# FAM118A – Protein FAM118A, Homo sapiens

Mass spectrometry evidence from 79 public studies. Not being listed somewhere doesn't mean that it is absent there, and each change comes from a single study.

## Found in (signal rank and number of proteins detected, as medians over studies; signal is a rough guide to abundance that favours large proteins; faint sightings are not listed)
HMy2.C1R cells  no. 2100 of 7700 (1 study)
K029A cells  no. 3600 of 6600 (1 study)
colorectal cancer organoids  no. 3500 of 6400 (1 study)
K562 cells  no. 4100 of 7700 (9 studies, middle half 3600 to 5100)
H460 cells  no. 3900 of 6500 (1 study)
MM.1S cells  no. 4500 of 8300 (1 study)
EGI-1 cells  no. 3800 of 5800 (1 study)
Caco-2 cells  no. 3800 of 5800 (2 studies, 2500 to 5000)
MCF7 cells  no. 4000 of 6500 (2 studies, 3900 to 4100)
D283 Med cells  no. 4900 of 9600 (1 study)
HFFF-TERT fibroblasts (Homo sapiens with Human betaherpesvirus 5)  no. 4400 of 7800 (1 study)
HepG2 cells  no. 4500 of 7800 (3 studies, 4100 to 4600)
MEG-01 cells  no. 4400 of 7400 (1 study)
HCT116 cells  no. 4300 of 6700 (3 studies, 3500 to 6800)
blastocyst  no. 4000 of 5800 (1 study)
NCI-H929 cells  no. 4900 of 8500 (1 study)
cultured breast cell line  no. 4500 of 6900 (1 study)
iPSC-derived neuronal cells  no. 4800 of 7600 (1 study)
PANC-1 cells  no. 5100 of 8400 (1 study)
HEK293 cells  no. 5100 of 8200 (3 studies, 4700 to 5500)
NALM-6 cells  no. 5200 of 8100 (1 study)
induced pluripotent stem cells  no. 5400 of 8800 (2 studies, 4600 to 6100)
trophectoderm-like cells  no. 5400 of 8600 (1 study)
Caco-2 cells (Homo sapiens with Severe acute respiratory syndrome coronavirus 2)  no. 5000 of 7400 (1 study)
HT-29 cells  no. 4900 of 7100 (2 studies, 4600 to 5200)
U2OS cells  no. 5000 of 7300 (2 studies, 4400 to 5500)
HEK293T cells  no. 5200 of 7800 (1 study)
MEL202 R625G-DEG cells  no. 5300 of 7900 (1 study)
BE(2)-C cells  no. 5100 of 7400 (1 study)
HFFF-TERT fibroblasts (Homo sapiens with human cytomegalovirus)  no. 5100 of 7300 (1 study)
T-ALL cells  no. 5200 of 7500 (1 study)
Jurkat cells  no. 5300 of 7600 (2 studies, 5100 to 5400)
Merkel cell carcinoma xenograft tumor (Homo sapiens with Mus musculus)  no. 6500 of 11000 (1 study)
A549 cells (Homo sapiens with Influenza A virus)  no. 6000 of 8600 (1 study)
HAP1 cells  no. 6100 of 9000 (2 studies, 5700 to 6600)
lentoid bodies  no. 6100 of 8700 (1 study)
PC-3 cells  no. 6300 of 9000 (1 study)
Huh7 cells  no. 6900 of 11000 (1 study)
1321N1 cells  no. 7400 of 11000 (1 study)
iPSC-derived cardiomyocytes  no. 7600 of 11000 (1 study)

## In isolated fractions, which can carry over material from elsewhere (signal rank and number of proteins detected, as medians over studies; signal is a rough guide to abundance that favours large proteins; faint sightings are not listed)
neuroblastoma xenograft, plasma membrane  no. 1300 of 4500 (1 study)

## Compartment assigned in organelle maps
cytosol (UniProt gives membrane)  HEK293 cells

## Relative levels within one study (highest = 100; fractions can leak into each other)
haematopoietic and lymphoid cancer cell lines 100, bone cancer cell lines 100, skin cancer cell lines 88, urinary tract cancer cells 71, down to thyroid cancer cells 24
HCC38 cells 100, HCC1143 cells 77, MCF7 cells 56, T47D cells 54, down to MDA-MB-157 cells 32
HCC1599 cells 100, BT-549 cells 87, HCC1937 cells 80, MDA-MB-453 cells 79, down to MDA-MB-231 cells 41
P12-ICHIKAWA cells 100, 697 cells 98, ALL-PO cells 94, A3 cells 90, down to MOLT-17 cells 29
HCT116 cells 100, U2OS cells 77, HEK293T cells 42, RPE1 cells 39

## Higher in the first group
human 22Rv1 prostate cancer cells vs human RWPE-1 benign prostate epithelial cells | 22Rv1 prostate cancer cells vs benign RWPE-1 cells, both in MEM | quantified only in 22Rv1 (n=3)
migrasomes purified from human 786-O renal carcinoma cells | ITM2B knockdown vs control | 1.5× (n=3)
human Calu-3 cells | SARS-CoV-2 infection (24 h) vs mock | 1.4× (n=3)
embryoid bodies differentiated from human HS980 embryonic stem cells vs human HS980 embryonic stem cells | embryoid body differentiation vs undifferentiated stem cells | 1.3× (n=3)
human HCT116 cells with auxin-inducible degron-tagged UPF1 | auxin-induced UPF1 depletion (18 h) vs DMSO | 1.6× (n=5)
human HCT116 cells with auxin-inducible degron-tagged UPF1 | auxin-induced UPF1 depletion (24 h) vs DMSO | 1.8× (n=4)
human Flp-In T-REx HEK293 cells inducibly expressing V5-FLAG-tagged GCase or empty vector | E326K GCase overexpression vs empty vector | 1.4× (n=2)
human Flp-In T-REx HEK293 cells inducibly expressing V5-FLAG-tagged GCase or empty vector | L444P GCase overexpression vs empty vector | 1.5× (n=2)
human HEK293T cells | MLN4924 (2 µM, 24 h) vs DMSO | 1.7× (n=3)
H9 human embryonic stem cells differentiating into induced neurons by NGN2 induction | day 4 vs day 0 of neuronal differentiation | 1.7× (n=2)
H9 human embryonic stem cells differentiating into induced neurons by NGN2 induction | day 6 vs day 0 of neuronal differentiation | 1.9× (n=2)
H9 human embryonic stem cells differentiating into induced neurons by NGN2 induction | day 8 vs day 0 of neuronal differentiation | 2.3× (n=2)
H9 human embryonic stem cells differentiating into induced neurons by NGN2 induction | day 10 vs day 0 of neuronal differentiation | 2.6× (n=2)
H9 human embryonic stem cells differentiating into induced neurons by NGN2 induction | day 12 vs day 0 of neuronal differentiation | 2.2× (n=2)
human iPSC-derived cells carrying doxycycline-inducible NGN2, cultured feeder-free | day 7 of neuronal induction vs undifferentiated iPSCs | 1.8× (n=3)
human iPSC-derived cells carrying doxycycline-inducible NGN2, cultured feeder-free | day 14 of neuronal induction vs undifferentiated iPSCs | 2× (n=3)
human induced pluripotent stem cells 201B7 vs human dermal fibroblasts HDF1388 in culture | iPSC 201B7 vs parental dermal fibroblasts | 2.1× (n=3)
human KOLF2.1J iPSCs differentiated into neurons in culture | day 3 of neuronal differentiation vs undifferentiated iPSCs | 1.8× (n=5)
human Ff-I01 iPSCs differentiated into hepatocyte-like cells in 2D culture | day 4 of differentiation vs day 0 iPSCs | 2.5× (n=2)
human Ff-I01 iPSCs differentiated into hepatocyte-like cells in 2D culture | day 7 of differentiation vs day 0 iPSCs | 2× (n=3)
human Ff-I01 iPSCs differentiated into hepatocyte-like cells in 2D culture | day 9 of differentiation vs day 0 iPSCs | 1.9× (n=3)
human Ff-I01 iPSCs differentiated into hepatocyte-like cells in 2D culture | day 11 of differentiation vs day 0 iPSCs | 1.9× (n=3)
human LNCaP prostate cancer cells vs human RWPE-1 benign prostate epithelial cells | LNCaP prostate cancer cells vs benign RWPE-1 cells, both in MEM | quantified only in LNCaP (n=3)
human LUHMES cells differentiated towards neurons in culture | day 15 of differentiation vs day 0, wild type | 2.4× (n=3)
lung tissue of non-small cell lung cancer patients | lung tumor vs normal tumor-adjacent tissue | 1.7× (n=25)
human PC3 prostate cancer cells vs human RWPE-1 benign prostate epithelial cells | PC3 prostate cancer cells vs benign RWPE-1 cells, both in MEM | quantified only in PC3 (n=3)

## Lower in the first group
human HCT116 cells | indisulam (24 h) vs DMSO | 1.6× (n=6)
human HEK293T cells | chronic heat stress 39 °C for 1 day vs 37 °C, wild type | 1.6× (n=3)
human HEK293T cells | chronic heat stress 39 °C for 4 days vs 37 °C, wild type | 2.3× (n=3)
human Ff-I01 iPSCs differentiated into hepatocyte-like cells in 2D culture | day 17 of differentiation vs day 0 iPSCs | 2.4× (n=2)
human Ff-I01 iPSCs differentiated into hepatocyte-like cells in 2D culture | day 21 of differentiation vs day 0 iPSCs | 1.8× (n=3)
human K029A melanoma cells | chronic BRAF-inhibitor resistant vs parental, both DMSO-treated | 1.7× (n=3)
human SH-SY5Y neuroblastoma cells | differentiation for 10 days vs undifferentiated, wild type | 1.5× (n=3)

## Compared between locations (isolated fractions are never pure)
Homo sapiens CD4+ T cells | nucleus vs cytosol, resting cells | 5.2× lower (n=3)
Homo sapiens CD4+ T cells | membrane/organelle fraction vs cytosol, resting cells | 3.6× lower (n=3)

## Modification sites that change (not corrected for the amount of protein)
S311 phosphorylation (Q9NWS6): human A549 cells | HBSS starvation (1 h) vs fed DMEM | 2.1× higher (n=6)
S311 phosphorylation (Q9NWS6): human cardiac myocytes (HCM) in culture | 10% serum (10 min) vs untreated | 27× lower (n=4)
S349 phosphorylation (Q9NWS6): human BL-2 Burkitt lymphoma cells | 30 min anti-IgM stimulation vs unstimulated, both with DMSO solvent | 4× higher (n=2)
S349 phosphorylation (Q9NWS6): human RPE1 epithelial cells | DYRK1B-SFB overexpression (doxycycline, 36 h) vs DYRK1B control line | 1.5× lower (n=2)
S357 phosphorylation (Q9NWS6): human BL-2 Burkitt lymphoma cells | 30 min anti-IgM stimulation vs unstimulated, both with DMSO solvent | 4× higher (n=2)
S357 phosphorylation (Q9NWS6): human pluripotent stem cells differentiating into cerebral organoids | 4 days vs 0 min of differentiation | 1.7× higher (n=4)
T351 phosphorylation (Q9NWS6): human RPE-1 retinal pigment epithelial cells | kinase-dead DYRK1A(K188R)-SFB vs wild-type DYRK1A-SFB overexpression | 1.7× higher (n=4)